# YRDC knockdown in human GSC456 glioblastoma stem cells grown in high-threonine medium (rows 1–272 of 1360)

YRDC makes threonylcarbamoyl-AMP from threonine, bicarbonate and ATP. This is the first step in adding the t6A modification at position 37 of tRNAs that read ANN codons, a modification that supports accurate and efficient decoding. Glioblastoma stem cells (GSC456) with YRDC knocked down were compared with control-knockdown cells, both in medium with a high threonine level.

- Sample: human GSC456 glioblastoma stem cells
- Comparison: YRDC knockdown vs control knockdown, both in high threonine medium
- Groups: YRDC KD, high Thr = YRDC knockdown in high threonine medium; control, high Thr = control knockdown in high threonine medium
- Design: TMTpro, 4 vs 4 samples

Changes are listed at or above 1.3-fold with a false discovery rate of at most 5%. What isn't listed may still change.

Of 6996 proteins compared, 818 were higher and 542 lower in “YRDC KD, high Thr” than in “control, high Thr”.

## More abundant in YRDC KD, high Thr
- NGFR – Tumor necrosis factor receptor superfamily member 16  8.3-fold, 4/4 agree, q=1e-10
- PTN – Pleiotrophin  4.3-fold, 4/4 agree, q=2e-10
- AP3B2 – AP-3 complex subunit beta-2  4.2-fold, 4/4 agree, q=1e-08
- SLCO2A1 – Solute carrier organic anion transporter family member 2A1  3.9-fold, 4/4 agree, q=2e-10
- PCDH1 – Protocadherin-1  3.8-fold, 4/4 agree, q=1e-11
- CAV1 – Caveolin-1  3.5-fold, 4/4 agree, q=2e-08
- TRIM22 – E3 ubiquitin-protein ligase TRIM22  3.3-fold, 4/4 agree, q=1e-10
- CDKN1A – Cyclin-dependent kinase inhibitor 1  3.3-fold, 4/4 agree, q=5e-11
- TNC – Tenascin  3.3-fold, 4/4 agree, q=2e-11
- VGF – Neurosecretory protein VGF  3.2-fold, 4/4 agree, q=2e-11
- NDRG1 – Protein NDRG1  3-fold, 4/4 agree, q=2e-11
- HTRA1 – Serine protease HTRA1  3-fold, 4/4 agree, q=6e-07
- KIAA0513 – Uncharacterized protein KIAA0513  3-fold, 4/4 agree, q=6e-10
- PBLD – Phenazine biosynthesis-like domain-containing protein  2.9-fold, 4/4 agree, q=2e-09
- TMOD1 – Tropomodulin-1  2.8-fold, 4/4 agree, q=2e-10
- NT5E – 5'-nucleotidase  2.8-fold, 4/4 agree, q=3e-09
- HLA-B – HLA class I histocompatibility antigen, B alpha chain  2.7-fold, 4/4 agree, q=1e-10
- APOE – Apolipoprotein E  2.7-fold, 4/4 agree, q=1e-10
- SYNPO – Synaptopodin  2.7-fold, 4/4 agree, q=7e-09
- GBP1 – Guanylate-binding protein 1  2.6-fold, 4/4 agree, q=7e-11
- CTSA – Lysosomal protective protein  2.6-fold, 4/4 agree, q=2e-07
- CD59 – CD59 glycoprotein  2.6-fold, 4/4 agree, q=6e-09
- ITGA3 – Integrin alpha-3  2.6-fold, 4/4 agree, q=1e-10
- MDK – Midkine  2.5-fold, 4/4 agree, q=1e-09
- RBM47 – RNA-binding protein 47  2.5-fold, 4/4 agree, q=4e-07
- IFI30 – Gamma-interferon-inducible lysosomal thiol reductase  2.5-fold, 4/4 agree, q=4e-07
- PPP1R14C – Protein phosphatase 1 regulatory subunit 14C  2.5-fold, 4/4 agree, q=9e-08
- IGFBP5 – Insulin-like growth factor-binding protein 5  2.5-fold, 4/4 agree, q=9e-10
- SFXN3 – Sideroflexin  2.4-fold, 4/4 agree, q=1e-10
- SLC22A23 – Solute carrier family 22 member 23  2.4-fold, 4/4 agree, q=1e-10
- CRNN – Cornulin  2.4-fold, 4/4 agree, q=0.05
- CLGN – Calmegin  2.4-fold, 4/4 agree, q=1e-10
- SVIL – Supervillin  2.4-fold, 4/4 agree, q=1e-10
- S100A13 – Protein S100-A13  2.4-fold, 4/4 agree, q=4e-10
- CPQ – Carboxypeptidase Q  2.4-fold, 4/4 agree, q=1e-10
- POLD4 – DNA polymerase delta subunit 4  2.3-fold, 4/4 agree, q=2e-08
- CTSB – Cathepsin B  2.3-fold, 4/4 agree, q=4e-10
- ARSA – Arylsulfatase A  2.3-fold, 4/4 agree, q=1e-09
- NEU1 – Sialidase-1  2.3-fold, 4/4 agree, q=2e-10
- LGALS3 – Galectin-3  2.3-fold, 4/4 agree, q=1e-10
- SIAE – Sialate O-acetylesterase  2.3-fold, 4/4 agree, q=1e-10
- GPAT3 – Glycerol-3-phosphate acyltransferase 3  2.3-fold, 4/4 agree, q=1e-09
- MX1 – Interferon-induced GTP-binding protein Mx1  2.3-fold, 4/4 agree, q=2e-09
- ZNF800 – Zinc finger protein 800  2.3-fold, 4/4 agree, q=2e-08
- WLS – Protein wntless homolog  2.3-fold, 4/4 agree, q=6e-09
- TMT1B – Thiol S-methyltransferase TMT1B  2.3-fold, 4/4 agree, q=1e-10
- MVP – Major vault protein  2.3-fold, 4/4 agree, q=1e-10
- ISG15 – Ubiquitin-like protein ISG15  2.3-fold, 4/4 agree, q=2e-10
- HEXA – Beta-hexosaminidase subunit alpha  2.2-fold, 4/4 agree, q=1e-10
- OPTN – Optineurin  2.2-fold, 4/4 agree, q=1e-10
- GPC1 – Glypican-1  2.2-fold, 4/4 agree, q=4e-10
- CAPG – Macrophage-capping protein  2.2-fold, 4/4 agree, q=1e-10
- NPTX2 – Neuronal pentraxin-2  2.2-fold, 4/4 agree, q=8e-10
- SH3BGRL3 – SH3 domain-binding glutamic acid-rich-like protein 3  2.2-fold, 4/4 agree, q=1e-10
- EMILIN2 – EMILIN-2  2.2-fold, 4/4 agree, q=1e-10
- GBP2 – Guanylate-binding protein 2  2.2-fold, 4/4 agree, q=1e-10
- RAB7B – Ras-related protein Rab-7b  2.2-fold, 4/4 agree, q=5e-10
- CD44 – CD44 antigen  2.2-fold, 4/4 agree, q=2e-10
- CTSO – Cathepsin O  2.2-fold, 4/4 agree, q=8e-09
- CYBRD1 – Plasma membrane ascorbate-dependent reductase CYBRD1  2.2-fold, 4/4 agree, q=3e-08
- MACROH2A2 – Core histone macro-H2A.2  2.2-fold, 4/4 agree, q=8e-09
- MYO5B – Unconventional myosin-Vb  2.1-fold, 4/4 agree, q=1e-09
- GNB5 – Guanine nucleotide-binding protein subunit beta-5  2.1-fold, 4/4 agree, q=1e-08
- IFIT2 – Interferon-induced protein with tetratricopeptide repeats 2  2.1-fold, 4/4 agree, q=2e-10
- OCIAD2 – OCIA domain-containing protein 2  2.1-fold, 4/4 agree, q=2e-10
- HEXB – Beta-hexosaminidase subunit beta  2.1-fold, 4/4 agree, q=2e-10
- PPIC – Peptidyl-prolyl cis-trans isomerase C  2.1-fold, 4/4 agree, q=1e-07
- ACYP2 – Acylphosphatase  2.1-fold, 4/4 agree, q=5e-09
- SLC1A4 – Neutral amino acid transporter A  2.1-fold, 4/4 agree, q=3e-10
- IGFBP3 – Insulin-like growth factor binding protein 3 isoform b  2.1-fold, 4/4 agree, q=1e-09
- CALB1 – Calbindin  2.1-fold, 4/4 agree, q=2e-10
- MFGE8 – Lactadherin  2.1-fold, 4/4 agree, q=2e-10
- GUSB – Beta-glucuronidase  2.1-fold, 4/4 agree, q=2e-10
- SPARC – SPARC  2.1-fold, 4/4 agree, q=2e-10
- CMC1 – COX assembly mitochondrial protein homolog  2.1-fold, 4/4 agree, q=9e-06
- TRAF1 – TNF receptor-associated factor 1  2.1-fold, 4/4 agree, q=7e-07
- CCDC127 – Coiled-coil domain-containing protein 127  2.1-fold, 4/4 agree, q=4e-09
- GLUD2 – Glutamate dehydrogenase 2, mitochondrial  2.1-fold, 4/4 agree, q=2e-10
- COX7C – Cytochrome c oxidase subunit 7C, mitochondrial  2-fold, 4/4 agree, q=1e-07
- IDUA – Alpha-L-iduronidase  2-fold, 4/4 agree, q=8e-07
- ATP1B1 – Sodium/potassium-transporting ATPase subunit beta-1  2-fold, 4/4 agree, q=3e-10
- AGT – Angiotensinogen  2-fold, 4/4 agree, q=5e-08
- FTH1 – Ferritin heavy chain  2-fold, 4/4 agree, q=3e-08
- EEF1A2 – Elongation factor 1-alpha 2  2-fold, 4/4 agree, q=1e-09
- CD9 – CD9 antigen  2-fold, 4/4 agree, q=4e-05
- SLC43A2 – Large neutral amino acids transporter small subunit 4  2-fold, 4/4 agree, q=6e-09
- HMGN2 – Non-histone chromosomal protein HMG-17  2-fold, 4/4 agree, q=2e-09
- CASP8 – Caspase-8  2-fold, 4/4 agree, q=3e-06
- SLC44A2 – Choline transporter-like protein 2  2-fold, 4/4 agree, q=6e-10
- TFAM – Transcription factor A, mitochondrial  2-fold, 4/4 agree, q=2e-09
- CYB5R1 – NADH-cytochrome b5 reductase 1  2-fold, 4/4 agree, q=4e-10
- DPP4 – Dipeptidyl peptidase 4  2-fold, 4/4 agree, q=3e-09
- COA5 – Cytochrome c oxidase assembly factor 5  2-fold, 4/4 agree, q=2e-05
- CAMK2B – Calcium/calmodulin-dependent protein kinase type II subunit beta  2-fold, 4/4 agree, q=4e-10
- SLC27A3 – Long-chain fatty acid transport protein 3  2-fold, 4/4 agree, q=2e-06
- COX6B1 – Cytochrome c oxidase subunit 6B1  2-fold, 4/4 agree, q=6e-07
- SESN2 – Sestrin-2  2-fold, 4/4 agree, q=2e-07
- F11R – Junctional adhesion molecule A  2-fold, 4/4 agree, q=2e-08
- SOD2 – Superoxide dismutase [Mn], mitochondrial  2-fold, 4/4 agree, q=4e-10
- ATL1 – Atlastin-1  2-fold, 4/4 agree, q=4e-10
- GLB1 – Beta-galactosidase  2-fold, 4/4 agree, q=4e-10
- SP100 – Nuclear autoantigen Sp-100  2-fold, 4/4 agree, q=4e-10
- GDF15 – Growth/differentiation factor 15  1.9-fold, 4/4 agree, q=8e-08
- RGS6 – Regulator of G-protein-signaling 6  1.9-fold, 4/4 agree, q=8e-07
- CACFD1 – Calcium channel flower homolog  1.9-fold, 4/4 agree, q=5e-09
- SQOR – Sulfide:quinone oxidoreductase, mitochondrial  1.9-fold, 4/4 agree, q=5e-10
- NAGA – Alpha-N-acetylgalactosaminidase  1.9-fold, 4/4 agree, q=3e-06
- COX6C – Cytochrome c oxidase subunit 6C  1.9-fold, 4/4 agree, q=5e-10
- SPECC1 – Cytospin-B  1.9-fold, 4/4 agree, q=2e-09
- RAB27A – Ras-related protein Rab-27A  1.9-fold, 4/4 agree, q=3e-07
- GDAP1 – Ganglioside-induced differentiation-associated protein 1  1.9-fold, 4/4 agree, q=5e-10
- GAP43 – Neuromodulin  1.9-fold, 4/4 agree, q=5e-10
- PBXIP1 – Pre-B-cell leukemia transcription factor-interacting protein 1  1.9-fold, 4/4 agree, q=5e-10
- SLC25A20 – Mitochondrial carnitine/acylcarnitine carrier protein  1.9-fold, 4/4 agree, q=5e-10
- MT-CO2 – Cytochrome c oxidase subunit 2  1.9-fold, 4/4 agree, q=5e-10
- HOGA1 – 4-hydroxy-2-oxoglutarate aldolase, mitochondrial  1.9-fold, 4/4 agree, q=2e-08
- HMGN1 – Non-histone chromosomal protein HMG-14  1.9-fold, 4/4 agree, q=5e-10
- GPR158 – Metabotropic glycine receptor  1.9-fold, 4/4 agree, q=3e-09
- PTGFRN – Prostaglandin F2 receptor negative regulator  1.9-fold, 4/4 agree, q=6e-10
- CAPS – Calcyphosin  1.9-fold, 4/4 agree, q=7e-10
- S100A16 – Protein S100-A16  1.9-fold, 4/4 agree, q=6e-10
- GPD2 – Glycerol-3-phosphate dehydrogenase, mitochondrial  1.9-fold, 4/4 agree, q=5e-10
- DDO – D-aspartate oxidase  1.9-fold, 4/4 agree, q=2e-07
- LIMA1 – LIM domain and actin-binding protein 1  1.9-fold, 4/4 agree, q=6e-10
- COX7A2 – Cytochrome c oxidase subunit 7A2, mitochondrial  1.9-fold, 4/4 agree, q=6e-10
- MACROH2A1 – Core histone macro-H2A.1  1.9-fold, 4/4 agree, q=6e-10
- CLU – Clusterin  1.9-fold, 4/4 agree, q=6e-10
- TMEM184B – Transmembrane protein 184B  1.9-fold, 4/4 agree, q=3e-06
- APOL2 – Apolipoprotein L2  1.9-fold, 4/4 agree, q=5e-10
- PDLIM3 – PDZ and LIM domain protein 3  1.9-fold, 4/4 agree, q=9e-09
- CTSC – Dipeptidyl peptidase 1  1.9-fold, 4/4 agree, q=6e-10
- CTBS – Di-N-acetylchitobiase  1.9-fold, 4/4 agree, q=2e-07
- GM2A – Ganglioside GM2 activator  1.9-fold, 4/4 agree, q=1e-09
- IFIT1 – Antiviral innate immune response effector IFIT1  1.9-fold, 4/4 agree, q=6e-10
- MAN2B1 – Lysosomal alpha-mannosidase  1.9-fold, 4/4 agree, q=6e-10
- LPCAT3 – Lysophospholipid acyltransferase 5  1.9-fold, 4/4 agree, q=9e-09

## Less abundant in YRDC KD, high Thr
- SLC35C2 – Solute carrier family 35 member C2  3.8-fold, 4/4 agree, q=3e-08
- ZFP42 – Zinc finger protein 42 homolog  3.7-fold, 4/4 agree, q=9e-10
- BRWD1 – Bromodomain and WD repeat-containing protein 1  3.5-fold, 4/4 agree, q=1e-10
- FHAD1 – Forkhead-associated domain-containing protein 1  3.4-fold, 4/4 agree, q=6e-09
- NNMT – Nicotinamide N-methyltransferase  2.8-fold, 4/4 agree, q=4e-08
- SPAG5 – Sperm-associated antigen 5  2.6-fold, 4/4 agree, q=8e-06
- OMA1 – Metalloendopeptidase OMA1, mitochondrial  2.5-fold, 4/4 agree, q=1e-07
- MASTL – Serine/threonine-protein kinase greatwall  2.5-fold, 4/4 agree, q=2e-08
- KMT2C – Histone-lysine N-methyltransferase 2C  2.4-fold, 4/4 agree, q=2e-09
- RLIM – E3 ubiquitin-protein ligase RLIM  2.4-fold, 4/4 agree, q=0.003
- SLC27A2 – Solute carrier family 27 (Fatty acid transporter), member 2, isoform CRA_b  2.4-fold, 4/4 agree, q=3e-07
- YRDC – Threonylcarbamoyl-AMP synthase  2.4-fold, 4/4 agree, q=5e-10
- ATP8A1 – Phospholipid-transporting ATPase IA  2.3-fold, 4/4 agree, q=5e-07
- SPC24 – Kinetochore protein Spc24  2.2-fold, 4/4 agree, q=1e-09
- IQGAP3 – Ras GTPase-activating-like protein IQGAP3  2.2-fold, 4/4 agree, q=3e-08
- PBK – Lymphokine-activated killer T-cell-originated protein kinase  2.2-fold, 4/4 agree, q=3e-10
- UBE2C – Ubiquitin-conjugating enzyme E2 C  2.2-fold, 4/4 agree, q=1e-10
- KIF2C – Kinesin-like protein KIF2C  2.2-fold, 4/4 agree, q=6e-08
- CKS1B – Cyclin-dependent kinases regulatory subunit 1  2.2-fold, 4/4 agree, q=5e-10
- TOP1MT – DNA topoisomerase I, mitochondrial  2.2-fold, 4/4 agree, q=2e-06
- SPC25 – Kinetochore protein Spc25  2.1-fold, 4/4 agree, q=2e-10
- MAD2L1 – Mitotic spindle assembly checkpoint protein MAD2A  2.1-fold, 4/4 agree, q=2e-10
- BUB1B – Mitotic checkpoint serine/threonine-protein kinase BUB1 beta  2.1-fold, 4/4 agree, q=2e-09
- CEP55 – Centrosomal protein of 55 kDa  2.1-fold, 4/4 agree, q=5e-09
- ADAT2 – tRNA-specific adenosine deaminase 2  2.1-fold, 4/4 agree, q=2e-07
- SCD – Stearoyl-CoA desaturase  2.1-fold, 4/4 agree, q=2e-10
- TTK – Dual specificity protein kinase TTK  2-fold, 4/4 agree, q=7e-09
- TTC3 – E3 ubiquitin-protein ligase TTC3  2-fold, 4/4 agree, q=3e-06
- NCAPG – Condensin complex subunit 3  2-fold, 4/4 agree, q=3e-10
- RACGAP1 – Rac GTPase-activating protein 1  2-fold, 4/4 agree, q=8e-06
- CIP2A – Protein CIP2A  2-fold, 4/4 agree, q=1e-09
- RCN3 – Reticulocalbin-3  2-fold, 4/4 agree, q=3e-09
- TMEM164 – Transmembrane protein 164  2-fold, 4/4 agree, q=2e-08
- TK1 – Thymidine kinase, cytosolic  2-fold, 4/4 agree, q=5e-10
- CCNB2 – G2/mitotic-specific cyclin-B2  1.9-fold, 4/4 agree, q=8e-09
- SMARCC1 – SWI/SNF complex subunit SMARCC1  1.9-fold, 4/4 agree, q=4e-10
- ZNF704 – Zinc finger protein 704  1.9-fold, 4/4 agree, q=2e-07
- NCAPD2 – Condensin complex subunit 1  1.9-fold, 4/4 agree, q=4e-10
- MMP2 – 72 kDa type IV collagenase  1.9-fold, 4/4 agree, q=3e-05
- SETDB1 – Histone-lysine N-methyltransferase SETDB1  1.9-fold, 4/4 agree, q=6e-10
- POLR1A – DNA-directed RNA polymerase I subunit RPA1  1.9-fold, 4/4 agree, q=1e-09
- FDFT1 – Squalene synthase  1.9-fold, 4/4 agree, q=6e-10
- MND1 – Meiotic nuclear division protein 1 homolog  1.9-fold, 4/4 agree, q=7e-06
- SPARCL1 – SPARC-like protein 1  1.9-fold, 4/4 agree, q=5e-08
- MAP2K6 – Dual specificity mitogen-activated protein kinase kinase 6  1.9-fold, 4/4 agree, q=1e-09
- ALG9 – Alpha-1,2-mannosyltransferase ALG9  1.8-fold, 4/4 agree, q=5e-07
- PCLO – Protein piccolo  1.8-fold, 4/4 agree, q=0.0003
- HMMR – Hyaluronan mediated motility receptor  1.8-fold, 4/4 agree, q=3e-08
- OBI1 – ORC ubiquitin ligase 1  1.8-fold, 4/4 agree, q=3e-07
- ABCA1 – Phospholipid-transporting ATPase ABCA1  1.8-fold, 4/4 agree, q=2e-08
- NCAPH – Condensin complex subunit 2  1.8-fold, 4/4 agree, q=8e-10
- SMC4 – Structural maintenance of chromosomes protein 4  1.8-fold, 4/4 agree, q=8e-10
- TRIP13 – Pachytene checkpoint protein 2 homolog  1.8-fold, 4/4 agree, q=8e-10
- PTMA – Prothymosin alpha  1.8-fold, 4/4 agree, q=4e-07
- RCOR2 – REST corepressor 2  1.8-fold, 4/4 agree, q=3e-08
- POLR3G – DNA-directed RNA polymerase III subunit RPC7  1.8-fold, 4/4 agree, q=1e-06
- SLC7A5 – Large neutral amino acids transporter small subunit 1  1.8-fold, 4/4 agree, q=6e-09
- FANCD2 – Fanconi anemia group D2 protein  1.8-fold, 4/4 agree, q=1e-09
- FANCI – Fanconi anemia group I protein  1.8-fold, 4/4 agree, q=1e-09
- CMSS1 – Protein CMSS1  1.8-fold, 4/4 agree, q=1e-09
- SMC2 – Structural maintenance of chromosomes protein 2  1.8-fold, 4/4 agree, q=1e-09
- KIF23 – Kinesin-like protein  1.8-fold, 4/4 agree, q=1e-08
- KNSTRN – Small kinetochore-associated protein  1.8-fold, 4/4 agree, q=1e-09
- ERCC6L – DNA excision repair protein ERCC-6-like  1.8-fold, 4/4 agree, q=4e-09
- DNAJC15 – DnaJ homolog subfamily C member 15  1.8-fold, 4/4 agree, q=1e-09
- RIOK1 – Serine/threonine-protein kinase RIO1  1.7-fold, 4/4 agree, q=7e-09
- CHEK2 – Serine/threonine-protein kinase Chk2  1.7-fold, 4/4 agree, q=1e-09
- R3HDM4 – R3H domain-containing protein 4  1.7-fold, 4/4 agree, q=6e-07
- RNF114 – E3 ubiquitin-protein ligase RNF114  1.7-fold, 4/4 agree, q=6e-09
- JAKMIP3 – Janus kinase and microtubule-interacting protein 3  1.7-fold, 4/4 agree, q=8e-07
- NSUN6 – tRNA (cytosine(72)-C(5))-methyltransferase NSUN6  1.7-fold, 4/4 agree, q=4e-08
- NUDT1 – Oxidized purine nucleoside triphosphate hydrolase  1.7-fold, 4/4 agree, q=2e-09
- RPL22L1 – 60S ribosomal protein L22-like 1  1.7-fold, 4/4 agree, q=2e-09
- RAB8B – Ras-related protein Rab-8B  1.7-fold, 4/4 agree, q=3e-08
- KIFC1 – Kinesin-like protein KIFC1  1.7-fold, 4/4 agree, q=9e-09
- IRX2 – Iroquois-class homeodomain protein IRX-2  1.7-fold, 4/4 agree, q=4e-08
- CDK1 – Cyclin-dependent kinase 1  1.7-fold, 4/4 agree, q=2e-09
- RIF1 – Telomere-associated protein RIF1  1.7-fold, 4/4 agree, q=2e-09
- MAZ – Myc-associated zinc finger protein  1.7-fold, 4/4 agree, q=5e-05
- TACC3 – Transforming acidic coiled-coil-containing protein 3  1.7-fold, 4/4 agree, q=8e-09
- DLGAP5 – Disks large-associated protein 5  1.7-fold, 4/4 agree, q=2e-09
- DNAAF5 – Dynein axonemal assembly factor 5  1.7-fold, 4/4 agree, q=3e-09
- KIF2B – Kinesin-like protein KIF2B  1.7-fold, 4/4 agree, q=9e-06
- TBCEL – Tubulin-specific chaperone cofactor E-like protein  1.7-fold, 4/4 agree, q=0.0003
- CCDC59 – Thyroid transcription factor 1-associated protein 26  1.7-fold, 4/4 agree, q=1e-06
- CBSL – Cystathionine beta-synthase-like protein  1.7-fold, 4/4 agree, q=3e-09
- NUF2 – Kinetochore protein Nuf2  1.6-fold, 4/4 agree, q=7e-09
- GFPT2 – Glutamine--fructose-6-phosphate aminotransferase [isomerizing] 2  1.6-fold, 4/4 agree, q=2e-07
- PNO1 – RNA-binding protein PNO1  1.6-fold, 4/4 agree, q=2e-07
- NOM1 – Nucleolar MIF4G domain-containing protein 1  1.6-fold, 4/4 agree, q=4e-09
- GPATCH4 – G patch domain-containing protein 4  1.6-fold, 4/4 agree, q=4e-08
- DHPS – Deoxyhypusine synthase  1.6-fold, 4/4 agree, q=4e-09
- MSMO1 – Methylsterol monooxygenase 1  1.6-fold, 4/4 agree, q=3e-08
- TTC33 – Tetratricopeptide repeat protein 33  1.6-fold, 4/4 agree, q=8e-07
- NDC80 – Kinetochore protein NDC80 homolog  1.6-fold, 4/4 agree, q=5e-09
- CHKA – Choline kinase alpha  1.6-fold, 4/4 agree, q=1e-08
- ACAT2 – Acetyl-CoA acetyltransferase, cytosolic  1.6-fold, 4/4 agree, q=5e-09
- DDX10 – Probable ATP-dependent RNA helicase DDX10  1.6-fold, 4/4 agree, q=5e-08
- OLIG2 – Oligodendrocyte transcription factor 2  1.6-fold, 4/4 agree, q=1e-08
- ALDOC – Fructose-bisphosphate aldolase C  1.6-fold, 4/4 agree, q=6e-09
- TCF3 – Transcription factor E2-alpha  1.6-fold, 4/4 agree, q=2e-05
- LYAR – Cell growth-regulating nucleolar protein  1.6-fold, 4/4 agree, q=5e-09
- ZBTB40 – Zinc finger and BTB domain-containing protein 40  1.6-fold, 4/4 agree, q=5e-05
- CALM2 – Calmodulin-2  1.6-fold, 4/4 agree, q=5e-06
- NFIB – Nuclear factor 1 B-type  1.6-fold, 4/4 agree, q=2e-06
- UBE2T – Ubiquitin-conjugating enzyme E2 T  1.6-fold, 4/4 agree, q=6e-09
- TOMM34 – Mitochondrial import receptor subunit TOM34  1.6-fold, 4/4 agree, q=6e-09
- DCP2 – m7GpppN-mRNA hydrolase  1.6-fold, 4/4 agree, q=5e-08
- JPT1 – Jupiter microtubule associated homolog 1  1.6-fold, 4/4 agree, q=6e-09
- MYC – Myc proto-oncogene protein  1.6-fold, 4/4 agree, q=3e-07
- FADS2 – Acyl-CoA 6-desaturase  1.6-fold, 4/4 agree, q=7e-09
- MCAM – Cell surface glycoprotein MUC18  1.6-fold, 4/4 agree, q=6e-09
- GPATCH2 – G patch domain-containing protein 2  1.6-fold, 4/4 agree, q=6e-06
- DIMT1 – Dimethyladenosine transferase  1.6-fold, 4/4 agree, q=1e-07
- SALL2 – Sal-like protein 2  1.6-fold, 4/4 agree, q=3e-08
- PLK1 – Serine/threonine-protein kinase PLK1  1.6-fold, 4/4 agree, q=6e-06
- FASN – Fatty acid synthase  1.6-fold, 4/4 agree, q=8e-09
- RIOX2 – Ribosomal oxygenase 2  1.6-fold, 4/4 agree, q=8e-09
- TRMT13 – tRNA:m(4)X modification enzyme TRM13 homolog  1.6-fold, 4/4 agree, q=0.0003
- ECT2 – Protein ECT2  1.6-fold, 4/4 agree, q=3e-05
- SNAPC4 – snRNA-activating protein complex subunit 4  1.6-fold, 4/4 agree, q=1e-05
- ESF1 – ESF1 homolog  1.6-fold, 4/4 agree, q=8e-09
- SLCO4A1 – Solute carrier organic anion transporter family member  1.6-fold, 4/4 agree, q=4e-06
- NUDT15 – Nucleotide triphosphate diphosphatase NUDT15  1.6-fold, 4/4 agree, q=8e-07
- LRRC7 – Leucine-rich repeat-containing protein 7  1.6-fold, 4/4 agree, q=2e-06
- FGD1 – FYVE, RhoGEF and PH domain-containing protein 1  1.6-fold, 4/4 agree, q=2e-06
- CIT – Citron Rho-interacting kinase  1.6-fold, 4/4 agree, q=6e-07
- HMGCS1 – Hydroxymethylglutaryl-CoA synthase, cytoplasmic  1.6-fold, 4/4 agree, q=7e-09
- WDR4 – tRNA (guanine-N(7)-)-methyltransferase non-catalytic subunit WDR4  1.6-fold, 4/4 agree, q=2e-07
- MEN1 – Menin  1.6-fold, 4/4 agree, q=1e-05
- EPHA2 – Ephrin type-A receptor 2  1.5-fold, 4/4 agree, q=1e-08
- PRC1 – Protein regulator of cytokinesis 1  1.5-fold, 4/4 agree, q=8e-08
- IMPDH1 – Inosine-5'-monophosphate dehydrogenase 1  1.5-fold, 4/4 agree, q=1e-08
- PM20D2 – Xaa-Arg dipeptidase  1.5-fold, 4/4 agree, q=1e-08
- SNAPC1 – snRNA-activating protein complex subunit 1  1.5-fold, 4/4 agree, q=9e-06
- RAB3A – Ras-related protein Rab-3A  1.5-fold, 4/4 agree, q=6e-07

Proteins of mitosis and the spindle checkpoint are lower after knockdown, including MAD2L1, BUB1B, TTK, KIF2C, SPC24, SPC25 and UBE2C. The CDK inhibitor p21 (CDKN1A) is higher, which suggests slowed proliferation. Interferon- and stress-related proteins (TRIM22, GBP1, HLA-B, IFI30) and NGFR also rise, so part of the response may reflect general cell stress rather than codon-specific translation. The replicates are repeat cultures of one cell line.